## Usp8 – Ubiquitin carboxyl-terminal hydrolase 8 in Mus musculus

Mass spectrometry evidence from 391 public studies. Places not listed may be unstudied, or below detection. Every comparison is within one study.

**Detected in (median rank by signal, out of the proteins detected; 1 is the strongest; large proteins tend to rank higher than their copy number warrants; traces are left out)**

cortical GFP-negative cells [rank 52 of 4700 (1 study)]
primary neurons [rank 810 of 9200 (1 study)]
ML-1 cells [rank 770 of 7000 (1 study)]
E0771 cells [rank 1100 of 6000 (1 study)]
Th17 cells [rank 1200 of 6000 (1 study)]
cancer-associated fibroblasts [rank 1200 of 5500 (1 study)]
podocytes [rank 1500 of 7400 (1 study)]
mini-oocytes [rank 1400 of 6000 (1 study)]
spermatocytes [rank 1500 of 7000 (1 study)]
midbrain [rank 1300 of 5100 (1 study)]
MutuDC cells [rank 1600 of 6400 (1 study)]
nucleus pulposus [rank 1300 of 4300 (1 study)]
lymph node T cells [rank 1800 of 7000 (1 study)]
embryo head [rank 1800 of 7400 (1 study)]
MH22a cells [rank 1700 of 6300 (1 study)]
lung fibroblasts [rank 1800 of 7100 (1 study)]
spinal cord macrophages [rank 2000 of 8400 (1 study)]
thalamus [rank 2100 of 8800 (1 study)]
microglia [rank 1900 of 6300 (7 studies, 1600 to 3100)]
cortex [rank 2000 of 6700 (1 study)]
glomeruli [rank 2400 of 9700 (1 study)]
B cells [rank 2000 of 6800 (2 studies, 630 to 3400)]
dentate gyrus granule cell layer [rank 1500 of 3700 (1 study)]
reticulocytes [rank 1300 of 2500 (1 study)]
naive CD4+ T cells [rank 1700 of 4200 (2 studies, 1600 to 1800)]
peritoneal mast cells [rank 1800 of 4700 (1 study)]
preosteoclasts [rank 2000 of 5600 (1 study)]
B16-F10 cells [rank 2300 of 7400 (1 study)]
activated B cells [rank 2400 of 7800 (2 studies, 2200 to 2600)]
primary myoblasts [rank 2100 of 6000 (1 study)]
spinal cord stem cell cultures [rank 1900 of 4900 (1 study)]
round spermatids [rank 2200 of 6100 (2 studies, 1800 to 2500)]
spermatogonia [rank 2200 of 5900 (2 studies, 2000 to 2300)]
tenocytes [rank 2200 of 6200 (1 study)]
blood progenitor cells [rank 2500 of 8300 (1 study)]
immortalized bone marrow-derived macrophages [rank 1900 of 4400 (5 studies, 1600 to 2400)]
AML cells [rank 2100 of 5600 (1 study)]
cortical astrocytes [rank 2300 of 6500 (1 study)]
C2C12 cells [rank 2400 of 7200 (1 study)]
cultured microglia [rank 2400 of 7000 (1 study)]
late 2-cell embryo [rank 2100 of 5200 (2 studies, 1900 to 2200)]
bone marrow-derived macrophages [rank 2300 of 6100 (9 studies, middle half 2100 to 2400)]
RAW264.7 cells [rank 2100 of 5300 (3 studies, 1900 to 2200)]
full-grown oocytes [rank 1900 of 4200 (1 study)]
spleen [rank 2400 of 7000 (10 studies, middle half 2300 to 3600)]
forebrain [rank 2600 of 7600 (1 study)]
cortical cultures (Mus musculus with Human alphaherpesvirus 1) [rank 1900 of 4100 (1 study)]
late 1-cell embryo [rank 2200 of 5200 (2 studies, 2100 to 2300)]
thoracic aorta [rank 2700 of 7900 (1 study)]
activated splenocytes [rank 2100 of 5000 (1 study)]
MII oocytes [rank 2200 of 5200 (2 studies, 2000 to 2400)]
alveolar macrophages [rank 1900 of 4000 (1 study)]
ventral tegmental area [rank 1800 of 3200 (1 study)]
cortical cultures [rank 2000 of 4200 (1 study)]
hippocampal neurons [rank 2700 of 7300 (2 studies, 2500 to 2800)]
hippocampal CA pyramidal cell layer [rank 1900 of 3800 (1 study)]
pluripotent stem cells [rank 2600 of 7000 (1 study)]
bone marrow monocytes [rank 2000 of 4100 (1 study)]
NIH-3T3 cells [rank 2400 of 5700 (5 studies, 1900 to 3400)]
Th2 cells [rank 2700 of 7200 (2 studies, 2400 to 3000)]
testis [rank 2600 of 6600 (6 studies, 900 to 3800)]
peritoneal exudate cells [rank 2200 of 4700 (1 study)]
immortalized macrophages [rank 2300 of 4900 (1 study)]
cortical neurons (Mus musculus with West Nile virus) [rank 2300 of 4800 (1 study)]
neuroblastoma tumor [rank 3000 of 8200 (2 studies, 2200 to 3700)]
skin fibroblasts [rank 2400 of 5400 (1 study)]
macrophages [rank 2400 of 5500 (2 studies, 2300 to 2500)]
brain [rank 2500 of 5900 (30 studies, middle half 1600 to 3200)]
muscle stem cells [rank 2700 of 6900 (1 study)]
embryonic fibroblasts [rank 2700 of 6500 (18 studies, middle half 2400 to 3100)]
blastocyst [rank 2400 of 5200 (2 studies, 2100 to 2700)]
lung tumor [rank 2500 of 5500 (1 study)]
hypothalamus [rank 2700 of 6300 (5 studies, 1900 to 2900)]
BMA3.1A7 cells [rank 2500 of 5500 (1 study)]
NSC-34 cells [rank 2700 of 6300 (1 study)]
prefrontal cortex [rank 2600 of 6200 (3 studies, 2100 to 3000)]
lung [rank 2700 of 6300 (14 studies, middle half 2300 to 3700)]
IMG microglial cells [rank 3000 of 7700 (2 studies, 2800 to 3200)]
lung neutrophils [rank 2200 of 4200 (1 study)]
cerebral cortex [rank 2800 of 6600 (7 studies, 1500 to 4500)]
peritoneal macrophages [rank 2800 of 6800 (1 study)]
activated CD4+ T cells [rank 2400 of 4600 (2 studies)]
posterior presomitic mesoderm [rank 3000 of 7400 (1 study)]
bone marrow neutrophils [rank 2200 of 3800 (2 studies, 1900 to 2500)]
Neuro-2a cells [rank 3000 of 7200 (2 studies, 2600 to 3400)]
somites [rank 3100 of 7500 (1 study)]
gastruloids [rank 2500 of 5000 (1 study)]
B16 cells [rank 2700 of 5600 (1 study)]
quadriceps muscle [rank 2000 of 3100 (1 study)]
gonadal adipose tissue [rank 2900 of 6400 (1 study)]
hippocampus [rank 2600 of 5400 (20 studies, middle half 2100 to 3500)]
embryonic stem cells [rank 2600 of 5100 (22 studies, middle half 2200 to 2900)]
induced regulatory T cells [rank 2200 of 3800 (1 study)]
spinal cord [rank 2100 of 3500 (3 studies, 1800 to 2400)]
iKras PDAC cells [rank 2600 of 5100 (1 study)]
anterior presomitic mesoderm [rank 3200 of 7500 (1 study)]
liver sinusoidal endothelial cells [rank 3000 of 6500 (1 study)]
bone marrow inflammatory monocytes [rank 3000 of 6700 (1 study)]
sciatic nerve [rank 3000 of 6700 (4 studies, 2800 to 3800)]
fibroblasts [rank 2900 of 6400 (2 studies, 2600 to 3200)]
embryo [rank 2700 of 5400 (2 studies, 2400 to 3000)]
bone marrow [rank 3200 of 7600 (2 studies, 2600 to 3800)]
CD4+ T cells [rank 3100 of 7100 (5 studies, 2900 to 4100)]
intestinal crypts [rank 2400 of 4100 (1 study)]
Hoxb8-derived macrophages [rank 2500 of 4300 (1 study)]
peripheral nerve [rank 2000 of 2900 (1 study)]
Pfa1 cells [rank 2400 of 4100 (1 study)]
naive CD8+ T cells [rank 2600 of 4700 (2 studies, 2300 to 3000)]
mIMCD3 cells [rank 2800 of 5400 (1 study)]
LLC cells [rank 2800 of 5500 (1 study)]
oocytes [rank 2300 of 3700 (3 studies, 1600 to 2500)]
Ba/F3 cells [rank 2800 of 5300 (2 studies, 2700 to 2900)]
gonadal white adipocytes [rank 3300 of 7600 (1 study)]
retina [rank 3000 of 5900 (6 studies, 2100 to 4900)]
large intestine [rank 3300 of 7300 (1 study)]
nucleus accumbens [rank 2800 of 5400 (1 study)]
cortical neurons [rank 2900 of 5500 (5 studies, 1500 to 4000)]
granulosa cells [rank 2200 of 3200 (1 study)]
subcutaneous white adipose tissue [rank 3100 of 6100 (3 studies, 2400 to 4800)]
dorsal root ganglion [rank 3500 of 7900 (3 studies, 1400 to 4300)]
CD8+ T cells [rank 3300 of 6800 (9 studies, middle half 2800 to 3600)]
blood myeloid cells [rank 3100 of 6000 (1 study)]
natural killer cells [rank 2700 of 4600 (1 study)]
spleen B cells [rank 3100 of 5900 (2 studies, 3000 to 3200)]
pancreas [rank 3300 of 7000 (3 studies, 1600 to 4200)]
mast cells [rank 3200 of 6600 (1 study)]
visceral adipose tissue [rank 3800 of 8700 (1 study)]
leukemia stem cells [rank 3200 of 6100 (2 studies, 1700 to 4700)]
colon [rank 3800 of 8800 (3 studies, 3300 to 4400)]
retinal progenitor cells [rank 2800 of 4700 (1 study)]
CGR8 cells [rank 3200 of 6000 (1 study)]
heart [rank 2900 of 4900 (5 studies, 2600 to 4800)]
dentate gyrus [rank 2800 of 4700 (1 study)]
brain endothelial cells [rank 3500 of 7200 (1 study)]
femur [rank 3300 of 6200 (1 study)]
pericytes [rank 2900 of 5000 (1 study)]
striatum [rank 3200 of 6100 (6 studies, 1000 to 4600)]
colon epithelial cells [rank 3500 of 6800 (3 studies, 2000 to 3900)]
lineage-negative bone marrow cells [rank 2600 of 4000 (1 study)]
heart left ventricle [rank 3000 of 5100 (1 study)]
diaphragm [rank 3300 of 6100 (1 study)]
hepatoma cells [rank 3900 of 8600 (1 study)]
brown adipose tissue [rank 2900 of 4700 (3 studies, 2000 to 3400)]
subcutaneous adipose tissue [rank 4000 of 8700 (1 study)]
calvarial osteoblasts [rank 3000 of 4800 (1 study)]
spinal cord neural stem cells [rank 3100 of 5400 (1 study)]
intestine [rank 3700 of 7600 (3 studies, 3100 to 3900)]
BV-2 cells [rank 3600 of 7100 (2 studies, 3300 to 4000)]
neocortex [rank 3100 of 5100 (1 study)]
ovary [rank 3600 of 6900 (2 studies, 3200 to 4000)]
N9 microglia [rank 3400 of 6300 (1 study)]
T cells [rank 3600 of 6800 (2 studies, 3400 to 3800)]
cytotoxic T cells [rank 3600 of 6600 (5 studies, 2600 to 3800)]
liver [rank 3400 of 6000 (37 studies, middle half 2700 to 3900)]
pelvis [rank 3400 of 6100 (1 study)]
pancreatic islets [rank 3800 of 7200 (4 studies, 2200 to 4100)]
J774A.1 cells [rank 3400 of 5900 (1 study)]
head [rank 3400 of 5800 (1 study)]
stomach [rank 3900 of 7700 (3 studies, 3200 to 4200)]
cultured hippocampal neurons [rank 3000 of 4400 (1 study)]
MEF cells [rank 3300 of 5100 (1 study)]
paw skin [rank 3800 of 6900 (2 studies, 3800 to 3900)]
small intestine [rank 3600 of 6000 (2 studies, 2900 to 4200)]
cardiac outflow tract [rank 3700 of 6200 (1 study)]
hematopoietic progenitor cells [rank 3800 of 6600 (1 study)]
bEnd.3 cells [rank 3500 of 5300 (2 studies, 3400 to 3500)]
Hepa 1-6 cells [rank 4200 of 7800 (1 study)]
kidney [rank 3800 of 6300 (12 studies, middle half 2400 to 4100)]
forearm bone [rank 3800 of 6400 (1 study)]
cerebellum [rank 3900 of 6700 (4 studies, 2000 to 4100)]
kidney tubules [rank 3900 of 6600 (1 study)]
adipose tissue [rank 3900 of 6500 (1 study)]
frontal cortex [rank 3600 of 5400 (2 studies, 2900 to 4200)]
glomerulus [rank 3900 of 6300 (3 studies, 3100 to 5300)]
pancreatic cancer organoids [rank 3500 of 5100 (1 study)]
skeletal muscle [rank 4300 of 7500 (2 studies)]
splenic red pulp macrophages [rank 4000 of 6400 (1 study)]
small cell lung cancer cells [rank 3900 of 5700 (1 study)]
LM3 cells [rank 3900 of 5800 (1 study)]
kidney glomerulus [rank 4800 of 8800 (1 study)]
epididymal white adipose tissue [rank 4100 of 6200 (3 studies, 2200 to 4400)]
MIN6 cells [rank 4800 of 8300 (1 study)]
thymus [rank 4800 of 7900 (2 studies, 4200 to 5400)]
hippocampal graft (Homo sapiens with Mus musculus) [rank 4800 of 7600 (1 study)]
pancreatic cancer cells [rank 4600 of 7100 (1 study)]

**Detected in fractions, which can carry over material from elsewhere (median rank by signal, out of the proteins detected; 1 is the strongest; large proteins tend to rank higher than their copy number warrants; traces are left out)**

B16-F1R2 cells, extracellular vesicles [rank 260 of 1500 (1 study)]
B16-F1 cells, extracellular vesicles [rank 320 of 1500 (1 study)]
B16-F10 cells, extracellular vesicles [rank 370 of 1400 (2 studies, 310 to 430)]
dermal microvascular endothelial cells, extracellular vesicles [rank 790 of 3300 (1 study)]
cerebral cortex, synaptoneurosomes [rank 1600 of 8600 (1 study)]
brain and spinal cord, myelin [rank 1300 of 4400 (1 study)]
bone marrow, cytoplasm [rank 1700 of 7300 (1 study)]

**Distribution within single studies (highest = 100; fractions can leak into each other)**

brain 100, spleen 83, kidney 80, lung 74, down to liver 44
dorsal spinal cord 100, sciatic nerve 60, dorsal root ganglion 44, paw skin 35
fractions of neural stem cells: cytosol 100, whole 69, nucleus 27
fractions of 4T1 cells: small extracellular vesicles 100, large extracellular vesicles 47, motile vesicles 42, blebbisomes 36, down to 2800 g pellet 34

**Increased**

trametinib plus nintedanib (3 days) vs untreated — secreted proteins in concentrated culture supernatant of mouse 9091 pancreatic cancer cells — 1.6× (n=3)
trametinib plus nintedanib (7 days) vs untreated — secreted proteins in concentrated culture supernatant of mouse 9091 pancreatic cancer cells — 1.7× (n=3)
anti-IgM + anti-CD40 (40 h) vs naive — B cells purified from lymph nodes of adult C57BL/6 mice — 1.6× (n=3)
anti-IgM + anti-CD40 + IL-4 (40 h) vs naive — B cells purified from lymph nodes of adult C57BL/6 mice — 1.7× (n=3)
anti-IgM + IL-4 (40 h) vs naive — B cells purified from lymph nodes of adult C57BL/6 mice — 1.9× (n=3)
Beng50 vs untreated, wild-type cells — cultured mouse cells with wild-type ZNG1 — quantified only in WT Beng50 (n=4)
8 weeks high-fat diet vs 8 weeks regular chow — epididymal visceral white adipose tissue of mice — 7.3× (n=5)
4 weeks high-fat diet then 4 weeks chow vs 8 weeks regular chow — epididymal visceral white adipose tissue of mice — 5.1× (n=5)
hepatocyte-specific Atg7 knockout vs control — cytoplasmic fraction of livers from 3-month-old C57BL/6 mice — 2.9×
IgE and IL-4 vs untreated — cultured primary mouse mast cells — 1.5× (n=4)
4F mini-oocytes (day 21) vs in vivo fully grown oocytes — oocyte-like cells (mini-oocytes) induced in culture from mouse embryonic stem cells vs fully grown oocytes collected from ovaries of mice — 2.1× (n=3)
8F mini-oocytes (day 21) vs in vivo fully grown oocytes — oocyte-like cells (mini-oocytes) induced in culture from mouse embryonic stem cells vs fully grown oocytes collected from ovaries of mice — 2.2× (n=3)
Ube2h conditional knockout (Vav1-Cre) vs wild type — sorted blood reticulocytes of mice — 1.4× (n=3)
Maea conditional knockout (Vav1-Cre) vs wild type — sorted blood reticulocytes of mice — 1.6× (n=2)
round spermatids vs late diplotene spermatocytes — sorted male germ cells from mouse testis — 1.6× (n=3)
high-fat diet in low responders vs control diet — visceral white adipose tissue of adult male C57BL/6 mice — 1.5× (n=6)

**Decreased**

CYLD-deficient vs wild-type, day 3 of reprogramming — mouse embryonic fibroblasts and early iPSC colonies during reprogramming with Yamanaka factors — 1.9× (n=3)
CYLD-deficient vs wild-type, day 4 of reprogramming — mouse embryonic fibroblasts and early iPSC colonies during reprogramming with Yamanaka factors — 2.2× (n=3)
low arginine vs normal arginine medium, both with DMSO — mouse MBEC4 brain microvascular endothelial cells — 1.9× (n=3)
low arginine vs normal arginine medium, both with GCN2iB — mouse MBEC4 brain microvascular endothelial cells — 1.8× (n=3)
osmotic stress (sucrose 450 mosm/L, 24 h) vs control medium, both Bpgm knockdown — mouse embryonic fibroblast (MEF) cells — 1.6× (n=5)
Ndufs4 knockout vs non-targeting control — allograft tumors of mouse melanoma cells grown in C57BL/6 mice — 1.4× (n=4)
postnatal day 15 vs day 10 — oocytes isolated from mouse ovaries — 2.2× (n=6)

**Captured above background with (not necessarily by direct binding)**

TMEM192-3xHA anti-HA LysoIP vs untagged background, cells without human APOE — anti-HA lysosome immunoprecipitates from mouse Neuro-2a neuroblastoma cells — 10× (n=3)
TMEM192-3xHA anti-HA LysoIP vs untagged background, cells expressing human APOE4 — anti-HA lysosome immunoprecipitates from mouse Neuro-2a neuroblastoma cells — 10× (n=3)
CHD1 antibody pull-down vs IgG control pull-down — anti-CHD1 pull-downs of crosslinked chromatin from mouse prostate adenocarcinoma epithelial cells vs anti-IgG pull-downs of crosslinked chromatin from mouse prostate adenocarcinoma epithelial cells — quantified only in CHD1 RIME (n=2)
Anxa1-Cre APEX2 pull-down vs Cre-negative control, Lrrk2 G2019S vehicle — streptavidin pull-downs of APEX2-biotinylated proteins from the substantia nigra pars compacta of adult mice with Anxa1-Cre-targeted dopamine neurons — 5.6× (n=3)

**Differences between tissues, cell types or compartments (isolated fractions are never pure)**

MoVes vs small EVs — extracellular vesicles from mouse 4T1 breast cancer cells — 1.9× lower (n=3)
GFP-positive interneurons vs GFP-negative cells, both sham — Mus musculus — 1.7× higher (n=6)
dorsal spinal cord vs dorsal root ganglia — Mus musculus — 2.3× higher (n=6)
liver vs brain — Mus musculus — 1.5× lower (n=2)
nucleus vs whole cell input — mouse neural stem cells — 2.4× lower (n=4)
nucleus vs cytosol — mouse neural stem cells — 3.7× lower (n=4)
thymus vs spleen — Mus musculus — 1.7× lower (n=3)

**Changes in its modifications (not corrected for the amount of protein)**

S153 phosphorylation (Q80U87): quizartinib (24 h) vs untreated — mouse Ba/F3 cells expressing FLT3-ITD with the insertion in the juxtamembrane domain — 1.9× higher (n=4)
S153 phosphorylation (Q80U87): HBSS starvation (1 h) vs fed DMEM, in ULK1-re-expressing cells — ULK1/ULK2 double knockout mouse embryonic fibroblasts — 5× higher (n=5)
S392 phosphorylation (Q80U87): etoposide (0.5 µM, 4 h) vs untreated — mouse embryonic stem cells grown in SILAC medium — 4.3× lower (n=2)
S680 phosphorylation (Q80U87): 450 mOsm/l medium vs 350 mOsm/l control, both at 37 °C — quiescent primary lung fibroblasts from mice, grown to confluence in culture — 1.5× higher (n=2)
S680 phosphorylation (Q80U87): low dose SKF vs vehicle — striatum of mice — 11× higher (n=4)
Y679 phosphotyrosine (Q80U87): Fgfr2 lacking exon 18 vs full-length Fgfr2 — mouse NMuMG mammary epithelial cells stably expressing the indicated construct — 4.2× lower (n=3)
Y804 phosphotyrosine (Q80U87): Fgfr2 lacking exon 18 vs full-length Fgfr2 — mouse NMuMG mammary epithelial cells stably expressing the indicated construct — 2.1× lower (n=3)